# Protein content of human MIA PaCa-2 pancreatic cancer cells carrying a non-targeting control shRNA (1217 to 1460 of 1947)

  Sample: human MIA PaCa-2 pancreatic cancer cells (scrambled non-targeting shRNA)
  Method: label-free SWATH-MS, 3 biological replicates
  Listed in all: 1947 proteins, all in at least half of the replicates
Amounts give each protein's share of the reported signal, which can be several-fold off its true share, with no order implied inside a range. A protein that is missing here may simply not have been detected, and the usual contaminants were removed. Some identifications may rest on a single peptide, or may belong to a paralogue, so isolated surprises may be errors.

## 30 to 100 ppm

| gene | protein |
| --- | --- |
| ABCF1 | ATP-binding cassette sub-family F member 1 |
| ABRACL | Costars family protein ABRACL |
| AIP | AH receptor-interacting protein |
| ANKHD1 | Ankyrin repeat and KH domain-containing protein 1 |
| APEH | Acylamino-acid-releasing enzyme |
| APOE | Apolipoprotein E |
| ARPC1B | Actin-related protein 2/3 complex subunit 1B |
| ATP5MK | ATP synthase F(0) complex subunit k, mitochondrial |
| ATP6V1E1 | V-type proton ATPase subunit E 1 |
| ATP6V1G1 | V-type proton ATPase subunit G 1 |
| BANF1 | Barrier-to-autointegration factor |
| BAX | Apoptosis regulator BAX |
| BCCIP | BRCA2 and CDKN1A-interacting protein |
| BLVRA | Biliverdin reductase A |
| BRIX1 | Ribosome biogenesis protein BRX1 homolog |
| CAPN1 | Calpain-1 catalytic subunit |
| CDC5L | Cell division cycle 5-like protein |
| CHP1 | Calcineurin B homologous protein 1 |
| COA7 | Cytochrome c oxidase assembly factor 7 |
| COLGALT1 | Procollagen galactosyltransferase 1 |
| COPB2 | Coatomer subunit beta' |
| CORO1B | Coronin-1B |
| CRK | Adapter molecule crk |
| CTBP2 | C-terminal-binding protein 2 |
| CTNNBL1 | Beta-catenin-like protein 1 |
| CTSA | Lysosomal protective protein |
| DARS2 | Aspartate--tRNA ligase, mitochondrial |
| DCTN1 | Dynactin subunit 1 |
| DDRGK1 | DDRGK domain-containing protein 1 |
| DDX18 | ATP-dependent RNA helicase DDX18 |
| DDX27 | Probable ATP-dependent RNA helicase DDX27 |
| DDX42 | ATP-dependent RNA helicase DDX42 |
| DENR | Density-regulated protein |
| DNAJB11 | DnaJ homolog subfamily B member 11 |
| DYNC1LI2 | Cytoplasmic dynein 1 light intermediate chain 2 |
| DYNLRB1 | Dynein light chain roadblock-type 1 |
| ECPAS | Proteasome adapter and scaffold protein ECM29 |
| EEF1E1 | Eukaryotic translation elongation factor 1 epsilon-1 |
| ERRFI1 | ERBB receptor feedback inhibitor 1 |
| ESYT2 | Extended synaptotagmin-2 |
| EXOSC4 | Exosome complex component RRP41 |
| FARSA | Phenylalanine--tRNA ligase alpha subunit |
| FLOT1 | Flotillin-1 |
| GNAI3 | Guanine nucleotide-binding protein G(i) subunit alpha-3 |
| GNL3 | Guanine nucleotide-binding protein-like 3 |
| GSTK1 | Glutathione S-transferase kappa 1 |
| GTF2F1 | General transcription factor IIF subunit 1 |
| H1-0 | Histone H1.0 |
| HCFC1 | Host cell factor 1 |
| HDAC1 | Histone deacetylase 1 |
| HGS | Hepatocyte growth factor-regulated tyrosine kinase substrate |
| HM13 | Signal peptide peptidase |
| HSD17B12 | Very-long-chain 3-oxoacyl-CoA reductase |
| HUWE1 | E3 ubiquitin-protein ligase HUWE1 |
| IDI1 | Isopentenyl-diphosphate Delta-isomerase 1 |
| IGF2BP2 | Insulin-like growth factor 2 mRNA-binding protein 2 |
| IMPA1 | Inositol monophosphatase 1 |
| ITPR3 | Inositol 1,4,5-trisphosphate-gated calcium channel ITPR3 |
| KPNA1 | Importin subunit alpha-5 |
| LIPA | Lysosomal acid lipase/cholesteryl ester hydrolase |
| LRRC40 | Leucine-rich repeat-containing protein 40 |
| LYRM7 | Complex III assembly factor LYRM7 |
| LZIC | Protein LZIC |
| MAP7D1 | MAP7 domain-containing protein 1 |
| MAPRE1 | Microtubule-associated protein RP/EB family member 1 |
| MARCKS | Myristoylated alanine-rich C-kinase substrate |
| MAVS | Mitochondrial antiviral-signaling protein |
| MLF2 | Myeloid leukemia factor 2 |
| MMAB | Corrinoid adenosyltransferase MMAB |
| MRPL18 | Large ribosomal subunit protein uL18m |
| MRPL41 | Large ribosomal subunit protein mL41 |
| MRPS23 | Small ribosomal subunit protein mS23 |
| MRPS31 | Small ribosomal subunit protein mS31 |
| MTA2 | Metastasis-associated protein MTA2 |
| MTPN | Myotrophin |
| NAA15 | N-alpha-acetyltransferase 15, NatA auxiliary subunit |
| NCBP1 | Nuclear cap-binding protein subunit 1 |
| NDUFS1 | NADH-ubiquinone oxidoreductase 75 kDa subunit, mitochondrial |
| NOP58 | Nucleolar protein 58 |
| NQO2 | Ribosyldihydronicotinamide dehydrogenase [quinone] |
| NUDT21 | Cleavage and polyadenylation specificity factor subunit 5 |
| NUP205 | Nuclear pore complex protein Nup205 |
| NUP43 | Nucleoporin Nup43 |
| OGDHL | 2-oxoglutarate dehydrogenase-like, mitochondrial |
| OTUB1 | Ubiquitin thioesterase OTUB1 |
| OXSR1 | Serine/threonine-protein kinase OSR1 |
| PABPC4 | Polyadenylate-binding protein 4 |
| PGM1 | Phosphoglucomutase-1 |
| PICALM | Phosphatidylinositol-binding clathrin assembly protein |
| PLP2 | Proteolipid protein 2 |
| POLR2C | DNA-directed RNA polymerase II subunit RPB3 |
| PPP1CB | Serine/threonine-protein phosphatase PP1-beta catalytic subunit |
| PPP1R12A | Protein phosphatase 1 regulatory subunit 12A |
| PPP1R14B | Protein phosphatase 1 regulatory subunit 14B |
| PRMT5 | Protein arginine N-methyltransferase 5 |
| PRPF3 | U4/U6 small nuclear ribonucleoprotein Prp3 |
| PRPF4 | U4/U6 small nuclear ribonucleoprotein Prp4 |
| PSMC5 | 26S proteasome regulatory subunit 8 |
| PSPC1 | Paraspeckle component 1 |
| PTTG1IP | Pituitary tumor-transforming gene 1 protein-interacting protein |
| RAD23A | UV excision repair protein RAD23 homolog A |
| RAE1 | mRNA export factor RAE1 |
| RALYL | RNA-binding Raly-like protein |
| RANBP2 | E3 SUMO-protein ligase RanBP2 |
| RDX | Radixin |
| RFC2 | Replication factor C subunit 2 |
| RHOG | Rho-related GTP-binding protein RhoG |
| RPL21 | Large ribosomal subunit protein eL21 |
| RRP1B | Ribosomal RNA processing protein 1 homolog B |
| RRS1 | Ribosome biogenesis regulatory protein homolog |
| S100A10 | Protein S100-A10 |
| SAMM50 | Sorting and assembly machinery component 50 homolog |
| SART1 | U4/U6.U5 tri-snRNP-associated protein 1 |
| SART3 | Spliceosome associated factor 3, U4/U6 recycling protein |
| SCARB2 | Lysosome membrane protein 2 |
| SCD | Stearoyl-CoA desaturase |
| SEC23A | Protein transport protein Sec23A |
| SF3B4 | Splicing factor 3B subunit 4 |
| SGTA | Small glutamine-rich tetratricopeptide repeat-containing protein alpha |
| SH3GL1 | Endophilin-A2 |
| SLC1A5 | Neutral amino acid transporter B(0) |
| SLC38A2 | Sodium-coupled neutral amino acid symporter 2 |
| SMC1A | Structural maintenance of chromosomes protein 1A |
| SOD2 | Superoxide dismutase [Mn], mitochondrial |
| SRA1 | Steroid receptor RNA activator 1 |
| SRP72 | Signal recognition particle subunit SRP72 |
| SRSF10 | Serine/arginine-rich splicing factor 10 |
| TBCC | Tubulin-specific chaperone C |
| THOC3 | THO complex subunit 3 |
| TM9SF3 | Transmembrane 9 superfamily member 3 |
| TMA7 | Translation machinery-associated protein 7 |
| TMED9 | Transmembrane emp24 domain-containing protein 9 |
| TNPO3 | Transportin-3 |
| TOMM34 | Mitochondrial import receptor subunit TOM34 |
| TPD52 | Tumor protein D52 |
| TUBB2A | Tubulin beta-2A chain |
| TYMS | Thymidylate synthase |
| UFD1 | Ubiquitin recognition factor in ER-associated degradation protein 1 |
| USP10 | Ubiquitin carboxyl-terminal hydrolase 10 |
| VPS4A | Vacuolar protein sorting-associated protein 4A |
| WDR3 | WD repeat-containing protein 3 |
| XPO5 | Exportin-5 |
| XPOT | Exportin-T |
| ZRANB2 | Zinc finger Ran-binding domain-containing protein 2 |

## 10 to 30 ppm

| gene | protein name |
| --- | --- |
| ADSL | Adenylosuccinate lyase |
| AHCYL2 | Adenosylhomocysteinase 3 |
| AK6 | Adenylate kinase isoenzyme 6 |
| ANK2 | Ankyrin-2 |
| AP2A1 | AP-2 complex subunit alpha-1 |
| AP3D1 | AP-3 complex subunit delta-1 |
| APOO | MICOS complex subunit MIC26 |
| ARL2 | ADP-ribosylation factor-like protein 2 |
| ATP6AP1 | V-type proton ATPase subunit S1 |
| ATP6V0D1 | V-type proton ATPase subunit d 1 |
| BCAT2 | Branched-chain-amino-acid aminotransferase, mitochondrial |
| BLMH | Bleomycin hydrolase |
| CASP8 | Caspase-8 |
| CD59 | CD59 glycoprotein |
| CERS2 | Ceramide synthase 2 |
| CLDN11 | Claudin-11 |
| CMBL | Carboxymethylenebutenolidase homolog |
| COPS3 | COP9 signalosome complex subunit 3 |
| COPS4 | COP9 signalosome complex subunit 4 |
| COX20 | Cytochrome c oxidase assembly protein COX20, mitochondrial |
| COX7A2 | Cytochrome c oxidase subunit 7A2, mitochondrial |
| CSRP1 | Cysteine and glycine-rich protein 1 |
| CTPS2 | CTP synthase 2 |
| DBNL | Drebrin-like protein |
| DHCR24 | Delta(24)-sterol reductase |
| DIS3 | Exosome complex exonuclease RRP44 |
| EIF3I | Eukaryotic translation initiation factor 3 subunit I |
| EMG1 | Ribosomal RNA small subunit methyltransferase NEP1 |
| ERLIN2 | Erlin-2 |
| EXOSC6 | Exosome complex component MTR3 |
| G6PD | Glucose-6-phosphate 1-dehydrogenase |
| GTF2A1 | Transcription initiation factor IIA subunit 1 |
| HIBADH | 3-hydroxyisobutyrate dehydrogenase, mitochondrial |
| HIBCH | 3-hydroxyisobutyryl-CoA hydrolase, mitochondrial |
| IMP3 | U3 small nucleolar ribonucleoprotein protein IMP3 |
| IST1 | IST1 homolog |
| IWS1 | Protein IWS1 homolog |
| KLC1 | Kinesin light chain 1 |
| KRR1 | KRR1 small subunit processome component homolog |
| LBR | Delta(14)-sterol reductase LBR |
| LYAR | Cell growth-regulating nucleolar protein |
| MAP1S | Microtubule-associated protein 1S |
| METAP2 | Methionine aminopeptidase 2 |
| MLEC | Malectin |
| MRPL15 | Large ribosomal subunit protein uL15m |
| MRPL21 | Large ribosomal subunit protein bL21m |
| MRPL24 | Large ribosomal subunit protein uL24m |
| MRPL37 | Large ribosomal subunit protein mL37 |
| MRPL40 | Large ribosomal subunit protein mL40 |
| MRPL50 | Large ribosomal subunit protein mL50 |
| MRPL58 | Large ribosomal subunit protein mL62 |
| MT1X | Metallothionein-1X |
| MYCBP | c-Myc-binding protein |
| NAGK | N-acetyl-D-glucosamine kinase |
| NDUFA2 | NADH dehydrogenase [ubiquinone] 1 alpha subcomplex subunit 2 |
| NOMO3 | BOS complex subunit NOMO3 |
| NRBP1 | Nuclear receptor-binding protein |
| P3H1 | Prolyl 3-hydroxylase 1 |
| PDHB | Pyruvate dehydrogenase E1 component subunit beta, mitochondrial |
| PDXK | Pyridoxal kinase |
| PIPSL | Putative PIP5K1A and PSMD4-like protein |
| PNN | Pinin |
| PRRC2A | Protein PRRC2A |
| PRXL2A | Peroxiredoxin-like 2A |
| PSMD4 | 26S proteasome non-ATPase regulatory subunit 4 |
| PSPH | Phosphoserine phosphatase |
| PURB | Transcriptional regulator protein Pur-beta |
| PUS1 | Pseudouridylate synthase 1 homolog |
| RAB21 | Ras-related protein Rab-21 |
| RASA1 | Ras GTPase-activating protein 1 |
| RBM27 | RNA-binding protein 27 |
| RHEB | GTP-binding protein Rheb |
| RNPEP | Aminopeptidase B |
| RPF2 | Ribosome production factor 2 homolog |
| RRP1 | Ribosomal RNA processing protein 1 homolog A |
| SBDS | Ribosome maturation protein SBDS |
| SERPINB8 | Serpin B8 |
| SLC16A1 | Monocarboxylate transporter 1 |
| SLC16A3 | Monocarboxylate transporter 4 |
| SLC2A14 | Solute carrier family 2, facilitated glucose transporter member 14 |
| SON | Protein SON |
| SPRY4 | Protein sprouty homolog 4 |
| SRPK1 | SRSF protein kinase 1 |
| SRPRA | Signal recognition particle receptor subunit alpha |
| TBL3 | Transducin beta-like protein 3 |
| TCEAL4 | Transcription elongation factor A protein-like 4 |
| TIA1 | Cytotoxic granule associated RNA binding protein TIA1 |
| TMX3 | Protein disulfide-isomerase TMX3 |
| TOMM40 | Mitochondrial import receptor subunit TOM40 homolog |
| TOR1AIP2 | Torsin-1A-interacting protein 2 |
| TWF1 | Twinfilin-1 |
| UBAP2 | Ubiquitin-associated protein 2 |
| UBXN1 | UBX domain-containing protein 1 |
| UFC1 | Ubiquitin-fold modifier-conjugating enzyme 1 |
| UFM1 | Ubiquitin-fold modifier 1 |
| URM1 | Ubiquitin-related modifier 1 |
| UTP4 | U3 small nucleolar RNA-associated protein 4 homolog |
| WBP11 | WW domain-binding protein 11 |
| WDR18 | WD repeat-containing protein 18 |
| XRCC1 | DNA repair protein XRCC1 |